## DZNep versus vehicle in SARS-CoV-2-infected human A549-ACE2 cells

ACE2-expressing A549 lung cells were pretreated for 6 hours with 0.75 µM DZNep or PBS, then infected with SARS-CoV-2 and harvested 24 hours later. DZNep inhibits S-adenosylhomocysteine hydrolase, broadly blocking SAM-dependent methylation. This includes the 2'-O-methylation of viral RNA caps that helps coronaviruses evade innate immune sensing.

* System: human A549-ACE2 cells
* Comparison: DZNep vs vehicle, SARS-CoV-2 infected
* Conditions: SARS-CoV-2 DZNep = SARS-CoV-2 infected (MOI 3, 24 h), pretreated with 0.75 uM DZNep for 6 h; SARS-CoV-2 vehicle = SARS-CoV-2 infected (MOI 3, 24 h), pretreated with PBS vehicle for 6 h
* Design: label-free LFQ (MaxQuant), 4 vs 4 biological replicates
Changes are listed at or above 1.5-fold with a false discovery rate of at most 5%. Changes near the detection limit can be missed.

Of 5526 proteins compared, 46 were higher and 57 lower in “SARS-CoV-2 DZNep” than in “SARS-CoV-2 vehicle”.

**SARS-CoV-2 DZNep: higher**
gene name,accession,name,factor,consistent replicates,q
DERPC,P0CG12,Decreased expression in renal and prostate cancer protein,4.2x,4/4,3e-05
OAS1,P00973,2'-5'-oligoadenylate synthase 1,2.2x,4/4,0.04
SAMD11,Q96NU1,Sterile alpha motif domain-containing protein 11,2x,4/4,0.03
CLK1,P49759,Dual specificity protein kinase CLK1,1.9x,4/4,0.03
ACTR1B,P42025,Beta-centractin,1.9x,4/4,0.003
ELOVL5,Q9NYP7,Very long chain fatty acid elongase 5,1.8x,4/4,0.01
PCDH9,Q9HC56,Protocadherin-9,1.8x,4/4,0.005
PROSER2,Q86WR7,Proline and serine-rich protein 2,1.7x,4/4,0.009
TXN2,Q99757,"Thioredoxin, mitochondrial",1.6x,4/4,0.02
TTC19,Q6DKK2,"Tetratricopeptide repeat protein 19, mitochondrial",1.6x,3/3,0.04
FKBP11,Q9NYL4,Peptidyl-prolyl cis-trans isomerase FKBP11,1.6x,4/4,0.009
PLPP1,O14494,Phospholipid phosphatase 1,1.6x,4/4,0.01
TPMT,P51580,Thiopurine S-methyltransferase,1.6x,3/3,0.01
MPLKIP,Q8TAP9,M-phase-specific PLK1-interacting protein,1.6x,4/4,0.05
APOL2,Q9BQE5,Apolipoprotein L2,1.6x,4/4,0.006
SNRPD3,P62318,Small nuclear ribonucleoprotein Sm D3,1.6x,4/4,0.006
MEN1,O00255,Menin,1.6x,4/4,0.02
SAR1B,Q9Y6B6,Small COPII coat GTPase SAR1B,1.6x,4/4,0.03
LSM12,Q3MHD2,Protein LSM12,1.6x,4/4,0.01
LMF2,Q9BU23,Lipase maturation factor 2,1.6x,4/4,0.01
NAA30,Q147X3,N-alpha-acetyltransferase 30,1.5x,4/4,0.01
ZC3H11A,O75152,Zinc finger CCCH domain-containing protein 11A,1.5x,4/4,0.01
DPM3,Q9P2X0,Dolichol-phosphate mannosyltransferase subunit 3,1.5x,4/4,0.05
ARFIP2,P53365,Arfaptin-2,1.5x,4/4,0.01
NDUFB7,P17568,NADH dehydrogenase [ubiquinone] 1 beta subcomplex subunit 7,1.5x,4/4,0.01
CMTR2,Q8IYT2,Cap-specific mRNA (nucleoside-2'-O-)-methyltransferase 2,1.5x,4/4,0.04

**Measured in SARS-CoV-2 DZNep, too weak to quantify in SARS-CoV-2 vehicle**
gene,protein id,description,replicates detected
ABCA3,Q99758,Phospholipid-transporting ATPase ABCA3,4/4
UBE2R2,Q712K3,Ubiquitin-conjugating enzyme E2 R2,4/4
ALAD,P13716,Delta-aminolevulinic acid dehydratase,4/4
STAMBPL1,Q96FJ0,AMSH-like protease,4/4
CENPX,A8MT69,Centromere protein X,4/4
LENG1,Q96BZ8,Leukocyte receptor cluster member 1,4/4
CDC25B,P30305,M-phase inducer phosphatase 2,4/4
LARS2,Q15031,"Leucine--tRNA ligase, mitochondrial",4/4
EEF1AKMT4/EEF1AKMT4-ECE2,P0DPD7,EEF1A lysine methyltransferase 4,4/4
P2RX4,Q99571,P2X purinoceptor 4,4/4
DNTTIP1,Q9H147,Deoxynucleotidyltransferase terminal-interacting protein 1,4/4
TJAP1,Q5JTD0,Tight junction-associated protein 1,4/4
RMI2,Q96E14,RecQ-mediated genome instability protein 2,4/4
NMT2,O60551,Glycylpeptide N-tetradecanoyltransferase 2,4/4
NGRN,Q9NPE2,Neugrin,4/4
TLCD4,Q96MV1,TLC domain-containing protein 4,4/4
ZNHIT6,Q9NWK9,Box C/D snoRNA protein 1,4/4
TEPSIN,Q96N21,AP-4 complex accessory subunit Tepsin,4/4
SH2D5,Q6ZV89,SH2 domain-containing protein 5,4/4
FOXP4,Q8IVH2,Forkhead box protein P4,4/4

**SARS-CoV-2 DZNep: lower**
gene,protein id,protein,matched species,factor,consistent replicates,q
9b,P0DTD2,ORF9b protein,Severe acute respiratory syndrome coronavirus 2,5.9x,4/4,0.003
N,P0DTC9,Nucleoprotein,Severe acute respiratory syndrome coronavirus 2,3.8x,4/4,0.006
S,P0DTC2,Spike glycoprotein,Severe acute respiratory syndrome coronavirus 2,3.4x,4/4,0.01
rep,P0DTD1,Replicase polyprotein 1ab,Severe acute respiratory syndrome coronavirus 2,2.9x,4/4,0.01
MAN1A2,O60476,"Mannosyl-oligosaccharide 1,2-alpha-mannosidase IB",Homo sapiens,2.2x,2/2,0.01
7a,P0DTC7,ORF7a protein,Severe acute respiratory syndrome coronavirus 2,2x,2/2,0.03
3a,P0DTC3,ORF3a protein,Severe acute respiratory syndrome coronavirus 2,1.8x,4/4,0.04
COX7C,P15954,"Cytochrome c oxidase subunit 7C, mitochondrial",Homo sapiens,1.8x,4/4,0.02
RIOK1,Q9BRS2,Serine/threonine-protein kinase RIO1,Homo sapiens,1.8x,2/2,0.02
DNPH1,O43598,5-hydroxymethyl-dUMP N-hydrolase,Homo sapiens,1.8x,4/4,2e-05
VMA12,Q8N511,Vacuolar ATPase assembly protein VMA12,Homo sapiens,1.7x,3/3,0.02
NDUFA11,Q86Y39,NADH dehydrogenase [ubiquinone] 1 alpha subcomplex subunit 11,Homo sapiens,1.7x,4/4,0.01
TYSND1,Q2T9J0,Peroxisomal leader peptide-processing protease,Homo sapiens,1.7x,3/3,0.01
PHLDB2,Q86SQ0,Pleckstrin homology-like domain family B member 2,Homo sapiens,1.7x,4/4,0.01
UGT1A7/UGT1A9/UGT1A8,Q9HAW7,UDP-glucuronosyltransferase 1A7,Homo sapiens,1.7x,3/3,0.02
M,P0DTC5,Membrane protein,Severe acute respiratory syndrome coronavirus 2,1.7x,4/4,0.04
ABCC3,O15438,ATP-binding cassette sub-family C member 3,Homo sapiens,1.6x,4/4,0.001
SGMS2,Q8NHU3,Phosphatidylcholine:ceramide cholinephosphotransferase 2,Homo sapiens,1.6x,4/4,0.02
NAA40,Q86UY6,N-alpha-acetyltransferase 40,Homo sapiens,1.6x,2/2,0.05
ZNF185,O15231,Zinc finger protein 185,Homo sapiens,1.6x,4/4,0.02
NEU1,Q99519,Sialidase-1,Homo sapiens,1.6x,3/3,0.04
TM4SF20,Q53R12,Transmembrane 4 L6 family member 20,Homo sapiens,1.6x,4/4,0.02
HPS5,Q9UPZ3,BLOC-2 complex member HPS5,Homo sapiens,1.6x,4/4,0.03
SEMA3C,Q99985,Semaphorin-3C,Homo sapiens,1.6x,3/3,0.03
UBE2V2,Q15819,Ubiquitin-conjugating enzyme E2 variant 2,Homo sapiens,1.5x,3/3,0.04
KMT2D,O14686,Histone-lysine N-methyltransferase 2D,Homo sapiens,1.5x,4/4,0.04
IFT122,Q9HBG6,Intraflagellar transport protein 122 homolog,Homo sapiens,1.5x,4/4,0.005

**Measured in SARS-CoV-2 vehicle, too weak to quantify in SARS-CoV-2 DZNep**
symbol,protein id,protein name,replicates detected
ATP5IF1,Q9UII2,"ATPase inhibitor, mitochondrial",4/4
PIK3C3,Q8NEB9,Phosphatidylinositol 3-kinase catalytic subunit type 3,4/4
PAIP2,Q9BPZ3,Polyadenylate-binding protein-interacting protein 2,4/4
MRPL33,O75394,Large ribosomal subunit protein bL33m,4/4
MAST2,Q6P0Q8,Microtubule-associated serine/threonine-protein kinase 2,4/4
NDUFC1,O43677,"NADH dehydrogenase [ubiquinone] 1 subunit C1, mitochondrial",4/4
TSR2,Q969E8,Pre-rRNA-processing protein TSR2 homolog,4/4
TATDN3,Q17R31,Deoxyribonuclease TATDN3,4/4
CYBC1,Q9BQA9,Cytochrome b-245 chaperone 1,4/4
FAIM,Q9NVQ4,Fas apoptotic inhibitory molecule 1,4/4
RSRC1,Q96IZ7,Serine/Arginine-related protein 53,4/4
PIAS1,O75925,E3 SUMO-protein ligase PIAS1,4/4
FZD6,O60353,Frizzled-6,4/4
EPCAM,P16422,Epithelial cell adhesion molecule,4/4
GLUD2,P49448,"Glutamate dehydrogenase 2, mitochondrial",4/4
WWOX,Q9NZC7,WW domain-containing oxidoreductase,4/4
C1orf122,Q6ZSJ8,Uncharacterized protein C1orf122,4/4
HFE,Q30201,Hereditary hemochromatosis protein,4/4
FBXO17,Q96EF6,F-box only protein 17,4/4
EMC6,Q9BV81,ER membrane protein complex subunit 6,4/4
STEAP2,Q8NFT2,Metalloreductase STEAP2,4/4
PCNT,O95613,Pericentrin,4/4
NSMAF,Q92636,Protein FAN,4/4
AP4M1,O00189,AP-4 complex subunit mu-1,4/4
ERBB2,P04626,Receptor tyrosine-protein kinase erbB-2,4/4
RILPL1,Q5EBL4,RILP-like protein 1,4/4
HERPUD1,Q15011,Homocysteine-responsive endoplasmic reticulum-resident ubiquitin-like domain member 1 protein,4/4
TTC13,Q8NBP0,Tetratricopeptide repeat protein 13,4/4
GPALPP1,Q8IXQ4,GPALPP motifs-containing protein 1,4/4
FBXO38,Q6PIJ6,F-box only protein 38,4/4

Several SARS-CoV-2 proteins are lower with DZNep: ORF9b, nucleoprotein, spike, replicase, ORF7a, ORF3a and membrane protein, down between about 1.7- and 6-fold. This is consistent with reduced viral replication. The interferon-stimulated enzyme OAS1 and the cap methyltransferase CMTR2 rise, alongside a four-fold increase in DERPC.